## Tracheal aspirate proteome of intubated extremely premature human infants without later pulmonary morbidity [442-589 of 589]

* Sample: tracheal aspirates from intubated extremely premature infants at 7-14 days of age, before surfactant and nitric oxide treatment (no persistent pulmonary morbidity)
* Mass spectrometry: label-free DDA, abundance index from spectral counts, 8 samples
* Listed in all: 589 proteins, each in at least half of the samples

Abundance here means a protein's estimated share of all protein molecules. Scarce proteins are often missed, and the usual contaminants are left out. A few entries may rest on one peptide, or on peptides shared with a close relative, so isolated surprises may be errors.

COL6A1 (Collagen alpha-1(VI) chain): 0.024%, found in 6 of 8; AKR1A1 (Aldo-keto reductase family 1 member A1): 0.023%, found in 5 of 8; CHIT1 (Chitotriosidase-1): 0.023%, found in 5 of 8; C1QB (Complement C1q subcomponent subunit B): 0.023%, found in 6 of 8; CAPN2 (Calpain-2 catalytic subunit): 0.023%; SERPINA7 (Thyroxine-binding globulin): 0.023%, found in 6 of 8; CYB5A (Cytochrome b5): 0.022%, found in 4 of 8; LMNB1 (Lamin-B1): 0.022%, found in 6 of 8; GFAP (Glial fibrillary acidic protein): 0.022%, found in 4 of 8; PYGL (Glycogen phosphorylase, liver form): 0.022%, found in 6 of 8; GNS (N-acetylglucosamine-6-sulfatase): 0.022%, found in 6 of 8; MUC5AC (Mucin-5AC): 0.022%.
GGCT (Gamma-glutamylcyclotransferase): 0.021%, found in 5 of 8; EEF1G (Elongation factor 1-gamma): 0.021%, found in 7 of 8; NUCB1 (Nucleobindin-1): 0.021%, found in 4 of 8; PCBP2 (Poly(rC)-binding protein 2): 0.021%, found in 7 of 8; IGKV4-1 (Immunoglobulin kappa variable 4-1): 0.021%, found in 4 of 8; CLTC (Clathrin heavy chain 1): 0.021%, found in 7 of 8; FAM3C (Protein FAM3C): 0.021%, found in 4 of 8; HEXA (Beta-hexosaminidase subunit alpha): 0.021%, found in 6 of 8; IGKV2D-40 (Immunoglobulin kappa variable 2D-40): 0.02%, found in 4 of 8; UBE2N (Ubiquitin-conjugating enzyme E2 N): 0.02%, found in 4 of 8; MRC1 (Macrophage mannose receptor 1): 0.02%, found in 5 of 8; RAC1 (Ras-related C3 botulinum toxin substrate 1): 0.02%, found in 4 of 8.
EIF5A (Eukaryotic translation initiation factor 5A-1): 0.02%, found in 5 of 8; SUB1 (Activated RNA polymerase II transcriptional coactivator p15): 0.02%, found in 4 of 8; C5 (Complement C5): 0.02%, found in 7 of 8; CDH1 (Cadherin-1): 0.02%, found in 6 of 8; SLC44A4 (Choline transporter-like protein 4): 0.02%; FAM3D (Protein FAM3D): 0.019%, found in 4 of 8; HSPA4 (Heat shock 70 kDa protein 4): 0.019%; KRT20 (Keratin, type I cytoskeletal 20): 0.019%, found in 7 of 8; NUDC (Nuclear migration protein nudC): 0.019%, found in 5 of 8; UBE2L3 (Ubiquitin-conjugating enzyme E2 L3): 0.019%, found in 4 of 8; IGHM (Immunoglobulin heavy constant mu): 0.019%, found in 4 of 8; RAB10 (Ras-related protein Rab-10): 0.019%, found in 4 of 8.
PSMA1 (Proteasome subunit alpha type-1): 0.019%, found in 7 of 8; TNC (Tenascin): 0.018%, found in 5 of 8; PDCD6IP (Programmed cell death 6-interacting protein): 0.018%, found in 7 of 8; C1QBP (Complement component 1 Q subcomponent-binding protein, mitochondrial): 0.018%, found in 4 of 8; MMP7 (Matrilysin): 0.018%, found in 4 of 8; CCT8 (T-complex protein 1 subunit theta): 0.018%, found in 6 of 8; GRN (Progranulin): 0.018%, found in 7 of 8; SKP1 (S-phase kinase-associated protein 1): 0.017%, found in 4 of 8; NRP2 (Neuropilin-2): 0.017%, found in 5 of 8; EEF1D (Elongation factor 1-delta): 0.017%, found in 5 of 8; RUVBL1 (RuvB-like 1): 0.017%, found in 5 of 8; RACK1 (Small ribosomal subunit protein RACK1): 0.017%, found in 4 of 8.
FBLN1 (Fibulin-1): 0.017%, found in 4 of 8; RHOG (Rho-related GTP-binding protein RhoG): 0.017%, found in 4 of 8; GLIPR2 (Golgi-associated plant pathogenesis-related protein 1): 0.017%, found in 4 of 8; TXNRD1 (Thioredoxin reductase 1, cytoplasmic): 0.017%, found in 5 of 8; CAPN1 (Calpain-1 catalytic subunit): 0.017%, found in 6 of 8; HSPH1 (Heat shock protein 105 kDa): 0.016%, found in 7 of 8; CRTAC1 (Cartilage acidic protein 1): 0.016%, found in 4 of 8; RUVBL2 (RuvB-like 2): 0.016%, found in 4 of 8; PSMA4 (Proteasome subunit alpha type-4): 0.016%, found in 5 of 8; AQP1 (Aquaporin-1): 0.016%, found in 5 of 8; PLG (Plasminogen): 0.016%, found in 4 of 8; LZTFL1 (Leucine zipper transcription factor-like protein 1): 0.016%, found in 4 of 8.
COL1A1 (Collagen alpha-1(I) chain): 0.015%, found in 7 of 8; RPL12 (Large ribosomal subunit protein uL11): 0.015%, found in 4 of 8; ECH1 (Delta(3,5)-Delta(2,4)-dienoyl-CoA isomerase, mitochondrial): 0.014%, found in 4 of 8; CAB39 (Calcium-binding protein 39): 0.014%, found in 5 of 8; PDXK (Pyridoxal kinase): 0.014%, found in 4 of 8; PCOLCE (Procollagen C-endopeptidase enhancer 1): 0.014%, found in 4 of 8; AHNAK (Neuroblast differentiation-associated protein AHNAK): 0.013%; GLOD4 (Glyoxalase domain-containing protein 4): 0.013%, found in 5 of 8; GAA (Lysosomal alpha-glucosidase): 0.013%, found in 6 of 8; STIP1 (Stress-induced-phosphoprotein 1): 0.013%, found in 5 of 8; TPD52L2 (Tumor protein D54): 0.012%, found in 4 of 8; STX7 (Syntaxin-7): 0.012%, found in 4 of 8.
VASP (Vasodilator-stimulated phosphoprotein): 0.012%, found in 5 of 8; CADM1 (Cell adhesion molecule 1): 0.012%, found in 5 of 8; BID (BH3-interacting domain death agonist): 0.012%, found in 4 of 8; PSMB8 (Proteasome subunit beta type-8): 0.012%, found in 4 of 8; SPTAN1 (Spectrin alpha chain, non-erythrocytic 1): 0.012%, found in 6 of 8; EPS8L2 (Epidermal growth factor receptor kinase substrate 8-like protein 2): 0.011%, found in 6 of 8; PCBP3 (Poly(rC)-binding protein 3): 0.011%, found in 5 of 8; PLIN3 (Perilipin-3): 0.011%, found in 4 of 8; CCT4 (T-complex protein 1 subunit delta): 0.011%, found in 6 of 8; RAB11A (Ras-related protein Rab-11A): 0.011%, found in 4 of 8; BST1 (ADP-ribosyl cyclase/cyclic ADP-ribose hydrolase 2): 0.011%, found in 4 of 8; XRCC6 (X-ray repair cross-complementing protein 6): 0.011%, found in 4 of 8.
HNRNPM (Heterogeneous nuclear ribonucleoprotein M): 0.01%, found in 6 of 8; IL6ST (Interleukin-6 receptor subunit beta): 0.01%, found in 5 of 8; GAS6 (Growth arrest-specific protein 6): 0.01%, found in 5 of 8; TLN1 (Talin-1): 0.01%, found in 7 of 8; ITIH2 (Inter-alpha-trypsin inhibitor heavy chain H2): 0.0099%, found in 4 of 8; ATRN (Attractin): 0.0098%, found in 7 of 8; CAST (Calpastatin): 0.0093%, found in 6 of 8; ADGRG6 (Adhesion G-protein coupled receptor G6): 0.0092%, found in 6 of 8; PSME2 (Proteasome activator complex subunit 2): 0.0091%, found in 4 of 8; HNRNPH1 (Heterogeneous nuclear ribonucleoprotein H): 0.0091%, found in 4 of 8; ATP5F1B (ATP synthase F(1) complex subunit beta, mitochondrial): 0.0089%, found in 5 of 8; MUC4 (Mucin-4): 0.0089%, found in 6 of 8.
DPP7 (Dipeptidyl peptidase 2): 0.0089%, found in 4 of 8; ESAM (Endothelial cell-selective adhesion molecule): 0.0087%, found in 4 of 8; DPP4 (Dipeptidyl peptidase 4): 0.0086%, found in 5 of 8; PEPD (Xaa-Pro dipeptidase): 0.0085%, found in 4 of 8; SMPDL3B (Acid sphingomyelinase-like phosphodiesterase 3b): 0.0085%, found in 6 of 8; YBX1 (Y-box-binding protein 1): 0.0082%, found in 4 of 8; GLB1 (Beta-galactosidase): 0.0081%, found in 5 of 8; CANX (Calnexin): 0.008%, found in 4 of 8; STXBP2 (Syntaxin-binding protein 2): 0.008%, found in 5 of 8; DAG1 (Dystroglycan 1): 0.0079%, found in 5 of 8; RNPEP (Aminopeptidase B): 0.0078%, found in 4 of 8; NPEPPS (Puromycin-sensitive aminopeptidase): 0.0072%, found in 6 of 8.
BAIAP2 (BAR/IMD domain-containing adapter protein 2): 0.0072%, found in 4 of 8; CCT6A (T-complex protein 1 subunit zeta): 0.0071%, found in 4 of 8; EHD4 (EH domain-containing protein 4): 0.0071%, found in 5 of 8; LAP3 (Cytosol aminopeptidase): 0.007%, found in 4 of 8; XRCC5 (X-ray repair cross-complementing protein 5): 0.0068%, found in 5 of 8; TFRC (Transferrin receptor protein 1): 0.0068%, found in 5 of 8; MACROH2A1 (Core histone macro-H2A.1): 0.0068%, found in 4 of 8; GGT5 (Glutathione hydrolase 5 proenzyme): 0.0066%, found in 4 of 8; PABPC1 (Polyadenylate-binding protein 1): 0.0066%, found in 4 of 8; CTBS (Di-N-acetylchitobiase): 0.0064%, found in 4 of 8; HNRNPF (Heterogeneous nuclear ribonucleoprotein F): 0.0061%, found in 4 of 8; ATP5F1A (ATP synthase F(1) complex subunit alpha, mitochondrial): 0.0058%, found in 4 of 8.
CCT3 (T-complex protein 1 subunit gamma): 0.0057%, found in 4 of 8; ITGB2 (Integrin beta-2): 0.0054%, found in 4 of 8; GANAB (Neutral alpha-glucosidase AB): 0.0053%, found in 5 of 8; PYGB (Glycogen phosphorylase, brain form): 0.0052%, found in 4 of 8; GSR (Glutathione reductase, mitochondrial): 0.0051%, found in 4 of 8; LRRFIP1 (Leucine-rich repeat flightless-interacting protein 1): 0.005%, found in 4 of 8; NIBAN2 (Protein Niban 2): 0.005%, found in 5 of 8; FLNB (Filamin-B): 0.0049%, found in 6 of 8; TMPO (Lamina-associated polypeptide 2, isoform alpha): 0.0049%, found in 5 of 8; APLP2 (Amyloid beta precursor like protein 2): 0.0046%, found in 4 of 8; HNRNPU (Heterogeneous nuclear ribonucleoprotein U): 0.0046%, found in 4 of 8; ICAM5 (Intercellular adhesion molecule 5): 0.0044%, found in 4 of 8.
SIAE (Sialate O-acetylesterase): 0.0043%, found in 4 of 8; RRBP1 (Ribosome-binding protein 1): 0.0043%, found in 4 of 8; ADGRF5 (Adhesion G protein-coupled receptor F5): 0.0042%, found in 5 of 8; NEFH (Neurofilament heavy polypeptide): 0.0039%, found in 4 of 8; PTPN6 (Tyrosine-protein phosphatase non-receptor type 6): 0.0038%, found in 4 of 8; SYNCRIP (Heterogeneous nuclear ribonucleoprotein Q): 0.0038%, found in 4 of 8; COL6A3 (Collagen alpha-3(VI) chain): 0.0032%, found in 5 of 8; ACLY (ATP-citrate synthase): 0.0029%, found in 4 of 8; FLNC (Filamin-C): 0.0027%, found in 4 of 8; COL5A1 (Collagen alpha-1(V) chain): 0.0026%, found in 4 of 8; MUC16 (Mucin-16): 0.0026%, found in 7 of 8; EPPK1 (Epiplakin): 0.0022%, found in 7 of 8.
HSPG2 (Basement membrane-specific heparan sulfate proteoglycan core protein): 0.002%, found in 5 of 8; PLEC (Plectin): 0.002%, found in 4 of 8; SPTBN1 (Spectrin beta chain, non-erythrocytic 1): 0.0018%, found in 4 of 8; VCAN (Versican core protein): 0.0011%, found in 4 of 8.